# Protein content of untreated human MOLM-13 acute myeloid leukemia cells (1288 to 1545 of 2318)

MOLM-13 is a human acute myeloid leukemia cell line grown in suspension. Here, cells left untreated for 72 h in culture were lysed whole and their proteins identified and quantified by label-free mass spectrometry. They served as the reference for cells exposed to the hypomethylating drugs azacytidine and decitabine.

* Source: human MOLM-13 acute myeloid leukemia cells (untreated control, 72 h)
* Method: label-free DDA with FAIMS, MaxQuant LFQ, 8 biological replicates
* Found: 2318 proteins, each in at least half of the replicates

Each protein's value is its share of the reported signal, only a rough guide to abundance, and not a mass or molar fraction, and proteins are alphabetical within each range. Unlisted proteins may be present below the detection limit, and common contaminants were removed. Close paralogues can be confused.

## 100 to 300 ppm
* CSTB Cystatin-B
* EIF4E Eukaryotic translation initiation factor 4E
* ETF1 Eukaryotic peptide chain release factor subunit 1
* ETV6 Transcription factor ETV6
* GFM1 Elongation factor G, mitochondrial
* MCMBP Mini-chromosome maintenance complex-binding protein
* MRPS9 Small ribosomal subunit protein uS9m
* NDUFV2 NADH dehydrogenase [ubiquinone] flavoprotein 2, mitochondrial
* NUP37 Nucleoporin Nup37
* PGP Glycerol-3-phosphate phosphatase
* PML Protein PML
* PNN Pinin
* RABL6 Rab-like protein 6
* RECQL ATP-dependent DNA helicase Q1
* SERPINH1 Serpin H1
* UGGT1 UDP-glucose:glycoprotein glucosyltransferase 1
* XAB2 Pre-mRNA-splicing factor SYF1
* ZMPSTE24 CAAX prenyl protease 1 homolog

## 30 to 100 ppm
* AARS2 Alanine--tRNA ligase, mitochondrial
* AARSD1 Alanyl-tRNA editing protein Aarsd1
* ABCE1 ATP-binding cassette sub-family E member 1
* ACIN1 Apoptotic chromatin condensation inducer in the nucleus
* ACO1 Cytoplasmic aconitate hydratase
* ACTL6A Actin-like protein 6A
* AGL Glycogen debranching enzyme
* ALAD Delta-aminolevulinic acid dehydratase
* ALDH9A1 4-trimethylaminobutyraldehyde dehydrogenase
* ANXA4 Annexin A4
* AP2M1 AP-2 complex subunit mu
* APOBEC3B DNA dC->dU-editing enzyme APOBEC-3B
* APOBEC3C DNA dC->dU-editing enzyme APOBEC-3C
* APOBR Apolipoprotein B receptor
* ARFGAP2 ADP-ribosylation factor GTPase-activating protein 2
* ARHGAP17 Rho GTPase-activating protein 17
* ARMC1 Armadillo repeat-containing protein 1
* ARPC5L Actin-related protein 2/3 complex subunit 5-like protein
* ASCC2 Activating signal cointegrator 1 complex subunit 2
* ASF1A Histone chaperone ASF1A
* ATAD2 ATPase family AAA domain-containing protein 2
* ATG7 Ubiquitin-like modifier-activating enzyme ATG7
* ATP5PF ATP synthase peripheral stalk subunit F6, mitochondrial
* ATXN2L Ataxin-2-like protein
* BAX Apoptosis regulator BAX
* BPNT1 3'(2'),5'-bisphosphate nucleotidase 1
* BTAF1 TATA-binding protein-associated factor 172
* BTK Tyrosine-protein kinase BTK
* CCDC22 Coiled-coil domain-containing protein 22
* CDC42 Cell division control protein 42 homolog
* CGREF1 Cell growth regulator with EF hand domain protein 1
* CHP1 Calcineurin B homologous protein 1
* CLEC11A C-type lectin domain family 11 member A
* CLIC4 Chloride intracellular channel protein 4
* CLPB Mitochondrial disaggregase
* CLTA Clathrin light chain A
* CNOT1 CCR4-NOT transcription complex subunit 1
* CNOT9 CCR4-NOT transcription complex subunit 9
* COASY Bifunctional coenzyme A synthase
* COPS2 COP9 signalosome complex subunit 2
* COPS5 COP9 signalosome complex subunit 5
* COPS6 COP9 signalosome complex subunit 6
* CPOX Oxygen-dependent coproporphyrinogen-III oxidase, mitochondrial
* CT45A3/CT45A1/CT45A2/… Cancer/testis antigen family 45 member A3
* CTBP1 C-terminal-binding protein 1
* CTH Cystathionine gamma-lyase
* CTNNBL1 Beta-catenin-like protein 1
* CTSD Cathepsin D
* CUL1 Cullin-1
* DARS2 Aspartate--tRNA ligase, mitochondrial
* DCTN4 Dynactin subunit 4
* DDX23 Probable ATP-dependent RNA helicase DDX23
* DDX47 Probable ATP-dependent RNA helicase DDX47
* DDX54 ATP-dependent RNA helicase DDX54
* DIDO1 Death-inducer obliterator 1
* DNAAF5 Dynein axonemal assembly factor 5
* DNAJC2 DnaJ homolog subfamily C member 2
* DPM3 Dolichol-phosphate mannosyltransferase subunit 3
* DTNA Dystrobrevin alpha
* DTYMK Thymidylate kinase
* DUSP23 Dual specificity protein phosphatase 23
* DYSF Dysferlin
* ECHS1 Enoyl-CoA hydratase, mitochondrial
* ECI1 Enoyl-CoA delta isomerase 1, mitochondrial
* EDC4 Enhancer of mRNA-decapping protein 4
* EHD1 EH domain-containing protein 1
* EIF2B3 Translation initiation factor eIF2B subunit gamma
* EIPR1 EARP and GARP complex-interacting protein 1
* ELP2 Elongator complex protein 2
* EMC1 ER membrane protein complex subunit 1
* EMC2 ER membrane protein complex subunit 2
* ENOPH1 Enolase-phosphatase E1
* EPHX1 Epoxide hydrolase 1
* EPN1 Epsin-1
* FAM120A Constitutive coactivator of PPAR-gamma-like protein 1
* FAM98B Protein FAM98B
* FBXO30 F-box only protein 30
* FIP1L1 Pre-mRNA 3'-end-processing factor FIP1
* FLII Protein flightless-1 homolog
* FLOT2 Flotillin-2
* FTL Ferritin light chain
* FXR2 RNA-binding protein FXR2
* GABPA GA-binding protein alpha chain
* GCDH Glutaryl-CoA dehydrogenase, mitochondrial
* GNAS Guanine nucleotide-binding protein G(s) subunit alpha isoforms XLas
* GNPDA1 Glucosamine-6-phosphate deaminase 1
* GON7 EKC/KEOPS complex subunit GON7
* GPKOW G-patch domain and KOW motifs-containing protein
* GPT2 Alanine aminotransferase 2
* GRK2 Beta-adrenergic receptor kinase 1
* GRPEL1 GrpE protein homolog 1, mitochondrial
* HCFC1 Host cell factor 1
* HDAC1 Histone deacetylase 1
* HDAC2 Histone deacetylase 2
* HDAC6 Protein deacetylase HDAC6
* HEATR5B HEAT repeat-containing protein 5B
* HNRNPH2 Heterogeneous nuclear ribonucleoprotein H2
* HNRNPLL Heterogeneous nuclear ribonucleoprotein L-like
* ICAM3 Intercellular adhesion molecule 3
* IDH1 Isocitrate dehydrogenase [NADP] cytoplasmic
* ILKAP Integrin-linked kinase-associated serine/threonine phosphatase 2C
* ILVBL 2-hydroxyacyl-CoA lyase 2
* INSR Insulin receptor
* IPO9 Importin-9
* IRGQ Immunity-related GTPase family Q protein
* ISOC2 Isochorismatase domain-containing protein 2
* ITGA5 Integrin alpha-5
* KPNA6/KPNA5 Importin subunit alpha-7
* LPCAT2 Lysophosphatidylcholine acyltransferase 2
* LRRC40 Leucine-rich repeat-containing protein 40
* LUC7L3 Luc7-like protein 3
* MDC1 Mediator of DNA damage checkpoint protein 1
* MDN1 Midasin
* MMS19 MMS19 nucleotide excision repair protein homolog
* MOB3A MOB kinase activator 3A
* MRPL23 Large ribosomal subunit protein uL23m
* MRPS18B Small ribosomal subunit protein mS40
* MRPS25 Small ribosomal subunit protein mS25
* MRPS31 Small ribosomal subunit protein mS31
* MSH2 DNA mismatch repair protein Msh2
* MTCH2 Mitochondrial carrier homolog 2
* NAPA Alpha-soluble NSF attachment protein
* NAXE NAD(P)H-hydrate epimerase
* NCKAP1L Nck-associated protein 1-like
* NDRG3 Protein NDRG3
* NDUFAF3 NADH dehydrogenase [ubiquinone] 1 alpha subcomplex assembly factor 3
* NDUFB1 NADH dehydrogenase [ubiquinone] 1 beta subcomplex subunit 1
* NDUFV1 NADH dehydrogenase [ubiquinone] flavoprotein 1, mitochondrial
* NEK9 Serine/threonine-protein kinase Nek9
* NFKB1 Nuclear factor NF-kappa-B p105 subunit
* NFS1 Cysteine desulfurase
* NIT2 Omega-amidase NIT2
* NLE1 Notchless protein homolog 1
* NPLOC4 Nuclear protein localization protein 4 homolog
* NSDHL Sterol-4-alpha-carboxylate 3-dehydrogenase, decarboxylating
* NUDT5 ADP-sugar pyrophosphatase
* NUP54 Nucleoporin p54
* PACSIN2 Protein kinase C and casein kinase substrate in neurons protein 2
* PCID2 PCI domain-containing protein 2
* PCYT2 Ethanolamine-phosphate cytidylyltransferase
* PDCD5 Programmed cell death protein 5
* PDE12 2',5'-phosphodiesterase 12
* PDXDC1 Pyridoxal-dependent decarboxylase domain-containing protein 1
* PDXK Pyridoxal kinase
* PITHD1 PITH domain-containing protein 1
* PLD4 5'-3' exonuclease PLD4
* PLPBP Pyridoxal phosphate homeostasis protein
* PMVK Phosphomevalonate kinase
* PNPT1 Polyribonucleotide nucleotidyltransferase 1, mitochondrial
* POLR1A DNA-directed RNA polymerase I subunit RPA1
* POLR1C DNA-directed RNA polymerases I and III subunit RPAC1
* POMK Protein O-mannose kinase
* PPIF Peptidyl-prolyl cis-trans isomerase F, mitochondrial
* PPM1A Protein phosphatase 1A
* PPP4C Serine/threonine-protein phosphatase 4 catalytic subunit
* PPP6C Serine/threonine-protein phosphatase 6 catalytic subunit
* PPT1 Palmitoyl-protein thioesterase 1
* PRCP Lysosomal Pro-X carboxypeptidase
* PRKD2 Serine/threonine-protein kinase D2
* PRPF38A Pre-mRNA-splicing factor 38A
* PRPF40A Pre-mRNA-processing factor 40 homolog A
* PSMD12 26S proteasome non-ATPase regulatory subunit 12
* PSMD14 26S proteasome non-ATPase regulatory subunit 14
* PTBP3 Polypyrimidine tract-binding protein 3
* PTER N-acetyltaurine hydrolase
* PTGES2 Prostaglandin E synthase 2
* PTK2B Protein-tyrosine kinase 2-beta
* PTPN2 Tyrosine-protein phosphatase non-receptor type 2
* PWP2 Periodic tryptophan protein 2 homolog
* PYCR2 Pyrroline-5-carboxylate reductase 2
* QKI KH domain-containing RNA-binding protein QKI
* RABGGTA Geranylgeranyl transferase type-2 subunit alpha
* RAD21 Double-strand-break repair protein rad21 homolog
* RANBP9 Ran-binding protein 9
* RBM10 RNA-binding protein 10
* RFTN1 Raftlin
* RHOT2 Mitochondrial Rho GTPase 2
* RIOX1 Ribosomal oxygenase 1
* RPA1 Replication protein A 70 kDa DNA-binding subunit
* RPS2 Small ribosomal subunit protein uS5
* RPTOR Regulatory-associated protein of mTOR
* RRP12 RRP12-like protein
* RRP1B Ribosomal RNA processing protein 1 homolog B
* RUNX1 Runt-related transcription factor 1
* SACM1L Phosphatidylinositol-3-phosphatase SAC1
* SART3 Spliceosome associated factor 3, U4/U6 recycling protein
* SDF2L1 Stromal cell-derived factor 2-like protein 1
* SDF4 45 kDa calcium-binding protein
* SEC23A Protein transport protein Sec23A
* SEPTIN11 Septin-11
* SERPINB1 Leukocyte elastase inhibitor
* SF3B5 Splicing factor 3B subunit 5
* SFXN3 Sideroflexin-3
* SIN3A Paired amphipathic helix protein Sin3a
* SKIC2 Superkiller complex protein 2
* SKP1 S-phase kinase-associated protein 1
* SLX9 Ribosome biogenesis protein SLX9 homolog
* SMAP Small acidic protein
* SNX2 Sorting nexin-2
* SON Protein SON
* SPAST Spastin
* SPR Sepiapterin reductase
* SQOR Sulfide:quinone oxidoreductase, mitochondrial
* SRP72 Signal recognition particle subunit SRP72
* SRSF11 Serine/arginine-rich splicing factor 11
* SRSF2 Serine/arginine-rich splicing factor 2
* STAG2 Cohesin subunit SA-2
* STK10 Serine/threonine-protein kinase 10
* STT3A Dolichyl-diphosphooligosaccharide--protein glycosyltransferase subunit STT3A
* STT3B Dolichyl-diphosphooligosaccharide--protein glycosyltransferase subunit STT3B
* SYMPK Symplekin
* TFG Protein TFG
* TFRC Transferrin receptor protein 1
* THOC6 THO complex subunit 6
* TIMM50 Mitochondrial import inner membrane translocase subunit TIM50
* TMOD3 Tropomodulin-3
* TMX4 Thioredoxin-related transmembrane protein 4
* TNFAIP8L2 Tumor necrosis factor alpha-induced protein 8-like protein 2
* TRIM56 E3 ubiquitin-protein ligase TRIM56
* TRIM65 E3 ubiquitin-protein ligase TRIM65
* TRRAP Transformation/transcription domain-associated protein
* TXLNA Alpha-taxilin
* UBA3 NEDD8-activating enzyme E1 catalytic subunit
* UBR2 E3 ubiquitin-protein ligase UBR2
* UBTF Nucleolar transcription factor 1
* UBXN4 UBX domain-containing protein 4
* UPF2 Regulator of nonsense transcripts 2
* URB1 Nucleolar pre-ribosomal-associated protein 1
* USP15 Ubiquitin carboxyl-terminal hydrolase 15
* UTP20 Small subunit processome component 20 homolog
* VIRMA Protein virilizer homolog
* VPS4A Vacuolar protein sorting-associated protein 4A
* YIF1B Protein YIF1B
* YLPM1 YLP motif-containing protein 1
* ZC3H4 Zinc finger CCCH domain-containing protein 4
* ZCCHC8 Zinc finger CCHC domain-containing protein 8
* ZFR Zinc finger RNA-binding protein
* ZNF598 E3 ubiquitin-protein ligase ZNF598
* ZNF787 Zinc finger protein 787
* ZPR1 Zinc finger protein ZPR1